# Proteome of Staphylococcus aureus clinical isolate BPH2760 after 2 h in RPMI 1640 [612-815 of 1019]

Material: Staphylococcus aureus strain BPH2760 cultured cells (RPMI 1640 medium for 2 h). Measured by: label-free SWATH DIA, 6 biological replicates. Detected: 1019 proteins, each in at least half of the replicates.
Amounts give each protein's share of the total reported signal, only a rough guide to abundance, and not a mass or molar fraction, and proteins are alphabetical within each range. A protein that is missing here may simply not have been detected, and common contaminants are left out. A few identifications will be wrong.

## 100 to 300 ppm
- alr1, Alanine racemase 1
- bglA, 6-phospho-beta-glucosidase
- cls1, Cardiolipin synthase 1
- coaBC, bifunctional phosphopantothenoylcysteine decarboxylase/phosphopantothenate--cysteine ligase CoaBC
- cscA, sucrose-6-phosphate hydrolase
- folP, Dihydropteroate synthase
- lacE, PTS system lactose-specific EIICB component
- malA, alpha-glucosidase
- mtlA, PTS system mannitol-specific EIICB component
- pbp1, penicillin-binding protein
- pbp3, penicillin-binding protein 2
- prfB, Peptide chain release factor 2
- SACOL0026, DUF3578 domain-containing protein
- SACOL0178, PTS system MurNAc-GlcNAc-specific EIIBC component
- SACOL0444, peptidase
- SACOL0445, XRE family transcriptional regulator
- SACOL0668, alpha/beta hydrolase
- SACOL0740, TIGR00730 family Rossman fold protein
- SACOL0742, Uncharacterized protein
- SACOL0830, Nucleotide-binding protein SACOL0830
- SACOL0872, Organic hydroperoxide resistance protein-like
- SACOL0884, MetQ/NlpA family ABC transporter substrate-binding protein
- SACOL1035, DUF2187 domain-containing protein
- SACOL1419, oligoendopeptidase F
- SACOL1480, Dynamin N-terminal domain-containing protein
- SACOL1633, tRNA (N(6)-L-threonylcarbamoyladenosine(37)-C(2))-methylthiotransferase MtaB
- SACOL1678, LLM class flavin-dependent oxidoreductase
- SACOL1761, class I SAM-dependent methyltransferase
- SACOL1775, PTS glucose transporter subunit IIBC
- SACOL1807, rhodanese-like domain-containing protein
- SACOL2252, efflux RND transporter permease subunit
- SACOL2288, YokE-like PH domain-containing protein
- SACOL2379, general stress protein
- SACOL2609, glyoxalase/bleomycin resistance/extradiol dioxygenase family protein
- spx, Global transcriptional regulator Spx
- tagH, Teichoic acids export ATP-binding protein TagH
- truB, tRNA pseudouridine synthase B
- uppS, Isoprenyl transferase
- uvrB, UvrABC system protein B

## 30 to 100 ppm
- argG, Argininosuccinate synthase
- aroA, 3-phosphoshikimate 1-carboxyvinyltransferase
- azo1, FMN-dependent NADPH-azoreductase
- camS, CamS family sex pheromone protein
- coaW, Type II pantothenate kinase
- copZ, Copper chaperone CopZ
- cysE, Serine acetyltransferase
- cysJ, assimilatory sulfite reductase (NADPH) flavoprotein subunit
- dacA, TIGR00159 family protein
- dnaB, replicative DNA helicase
- dnaI, primosomal protein DnaI
- dnaJ, Chaperone protein DnaJ
- dnaX, DNA polymerase III subunit gamma/tau
- dtd, D-aminoacyl-tRNA deacylase
- dus, Probable tRNA-dihydrouridine synthase
- engB, Probable GTP-binding protein EngB
- epiF, lantibiotic protection ABC transporter ATP-binding subunit
- fapR, Transcription factor FapR
- fnbB, fibronectin-binding protein FnbB
- folC, bifunctional folylpolyglutamate synthase/dihydrofolate synthase
- fruK, 1-phosphofructokinase
- galM, galactose mutarotase
- gapR, sugar-binding transcriptional regulator
- gatC, Aspartyl/glutamyl-tRNA(Asn/Gln) amidotransferase subunit C
- gcvT, Aminomethyltransferase
- gntK, gluconokinase
- hemC, Porphobilinogen deaminase
- hemG, protoporphyrinogen oxidase
- hom, homoserine dehydrogenase
- hsdM2, type I restriction-modification system subunit M
- hsdR, Type I restriction enzyme SauCOLORF180P endonuclease subunit
- hutG, Formimidoylglutamase
- lpdA, dihydrolipoyl dehydrogenase
- ltaS, Lipoteichoic acid synthase
- mcsB, Protein-arginine kinase
- menD, 2-succinyl-5-enolpyruvyl-6-hydroxy-3-cyclohexene-1-carboxylate synthase
- metE, 5-methyltetrahydropteroyltriglutamate--homocysteine methyltransferase
- moaE, Molybdopterin synthase catalytic subunit
- mreC, rod shape-determining protein MreC
- msrA, Peptide methionine sulfoxide reductase MsrA
- mtlF, Mannitol-specific phosphotransferase enzyme IIA component
- mutS, DNA mismatch repair protein MutS
- mvaD, diphosphomevalonate decarboxylase
- mvk, mevalonate kinase
- nadK, NAD kinase
- nagB, Glucosamine-6-phosphate deaminase
- nanA, N-acetylneuraminate lyase
- nnrD, NAD(P)H-hydrate dehydratase
- nos, Nitric oxide synthase oxygenase
- oppF, ABC transporter ATP-binding protein
- opuD1, BCCT family transporter
- pepT, Peptidase T
- perR, Peroxide-responsive repressor PerR
- pflA, Pyruvate formate-lyase-activating enzyme
- phoP, response regulator transcription factor
- pnbA, carboxylesterase/lipase family protein
- polC, DNA polymerase III PolC-type
- potA, Spermidine/putrescine import ATP-binding protein PotA
- proC, Pyrroline-5-carboxylate reductase
- pth, Peptidyl-tRNA hydrolase
- putA, proline dehydrogenase
- rbsK, Ribokinase
- relA2, bifunctional (p)ppGpp synthetase/guanosine-3',5'-bis(diphosphate) 3'-pyrophosphohydrolase
- ribH, 6,7-dimethyl-8-ribityllumazine synthase
- rimP, Ribosome maturation factor RimP
- rlmH, Ribosomal RNA large subunit methyltransferase H
- rlmN, Probable dual-specificity RNA methyltransferase RlmN
- rpmJ, Large ribosomal subunit protein bL36
- rsmA, Ribosomal RNA small subunit methyltransferase A
- ruvA, Holliday junction branch migration complex subunit RuvA
- SACOL0003, S4 domain-containing protein YaaA
- SACOL0089, oleate hydratase
- SACOL0156, Uncharacterized protein
- SACOL0157, DUF4242 domain-containing protein
- SACOL0238, CDP-glycerol glycerophosphotransferase family protein
- SACOL0410, NAD(P)H-dependent oxidoreductase
- SACOL0433, mechanosensitive ion channel family protein
- SACOL0467, SDR family oxidoreductase
- SACOL0499, alpha/beta fold hydrolase
- SACOL0506, methionine ABC transporter substrate-binding protein
- SACOL0611, glycosyltransferase
- SACOL0618, 6-phospho-3-hexuloisomerase
- SACOL0619, HAD family hydrolase
- SACOL0669, Uncharacterized protein
- SACOL0777, biotin-dependent carboxyltransferase family protein
- SACOL0831, YvcK family protein
- SACOL0834, Epimerase family protein SACOL0834
- SACOL0851, DUF5067 domain-containing protein
- SACOL0879, DUF1963 domain-containing protein
- SACOL0930, DUF86 domain-containing protein
- SACOL0939, NifU family protein
- SACOL0943, iron-sulfur cluster assembly accessory protein
- SACOL1007, Protozoan/cyanobacterial globin family protein
- SACOL1065, polyisoprenyl-teichoic acid--peptidoglycan teichoic acid transferase
- SACOL1089, class I SAM-dependent rRNA methyltransferase
- SACOL1090, DUF697 domain-containing protein
- SACOL1096, TrkA family potassium uptake protein
- SACOL1101, cell-wall-binding lipoprotein
- SACOL1111, spermidine/putrescine ABC transporter substrate-binding protein
- SACOL1112, DUF4064 domain-containing protein
- SACOL1116, inositol monophosphatase
- SACOL1120, Uncharacterized protein
- SACOL1130, glycerophosphodiester phosphodiesterase
- SACOL1147, RNA methyltransferase
- SACOL1260, ribosome biogenesis GTPase YlqF
- SACOL1309, 2-oxoacid:ferredoxin oxidoreductase subunit beta
- SACOL1310, Thiamine-binding protein domain-containing protein
- SACOL1322, alpha/beta hydrolase
- SACOL1338, Uncharacterized protein
- SACOL1376, UPF0291 protein SACOL1376
- SACOL1399, Probable tautomerase SACOL1399
- SACOL1445, Uncharacterized protein SACOL1445
- SACOL1446, YozC
- SACOL1471, ribonuclease HI family protein
- SACOL1479, 5'-3' exonuclease
- SACOL1498, N-acetyl-alpha-D-glucosaminyl L-malate synthase BshA
- SACOL1499, NTP pyrophosphohydrolase MazG-like domain-containing protein
- SACOL1542, NUDIX hydrolase
- SACOL1570, Asp23/Gls24 family envelope stress response protein
- SACOL1602, metal-dependent hydrolase
- SACOL1613, metal ABC transporter ATP-binding protein
- SACOL1629, Iron transporter
- SACOL1645, ComE operon protein 2
- SACOL1649, HD domain-containing protein
- SACOL1667, U32 family peptidase
- SACOL1670, UPF0473 protein SACOL1670
- SACOL1677, cysteine desulfurase
- SACOL1683, tRNA threonylcarbamoyladenosine dehydratase
- SACOL1732, replication initiation protein
- SACOL1751, pApA hydrolase
- SACOL1768, GAF domain-containing protein
- SACOL1814, alpha/beta hydrolase
- SACOL1907, RluA family pseudouridine synthase
- SACOL1973, UPF0316 protein SACOL1973
- SACOL1996, phenol-soluble modulin export ABC transporter ATP-binding protein PmtA
- SACOL2002, 77 kDa membrane protein
- SACOL2103, UDP-N-acetylglucosamine 2-epimerase (non-hydrolyzing)
- SACOL2123, DUF2750 domain-containing protein
- SACOL2132, thiol-disulfide oxidoreductase DCC family protein
- SACOL2152, YbbR-like domain-containing protein
- SACOL2171, staphyloferrin A synthetase SfaD
- SACOL2174, DUF2273 domain-containing protein
- SACOL2335, ABC transporter ATP-binding protein
- SACOL2348, HlyD family secretion protein
- SACOL2383, DUF3139 domain-containing protein
- SACOL2385, Hsp20/alpha crystallin family protein
- SACOL2403, zinc ABC transporter substrate-binding lipoprotein AdcA
- SACOL2410, amino acid ABC transporter ATP-binding protein
- SACOL2439, Lipoprotein, putative
- SACOL2456, YdhG-like domain-containing protein
- SACOL2484, carboxymuconolactone decarboxylase family protein
- SACOL2500, (deoxy)nucleoside triphosphate pyrophosphohydrolase
- SACOL2574, D-lactate dehydrogenase
- SACOL2722, arylamine N-acetyltransferase
- sasG, Cna B-type domain-containing protein
- sdrD, Serine-aspartate repeat-containing protein D
- sirR, metal-dependent transcriptional regulator
- smc, chromosome segregation protein SMC
- srrB, Sensor protein SrrB
- tagX, Putative glycosyltransferase TagX
- tarJ, ribitol-5-phosphate dehydrogenase
- tenA, Aminopyrimidine aminohydrolase
- uraA, uracil permease
- walK, Sensor protein kinase WalK
- ybeY, Endoribonuclease YbeY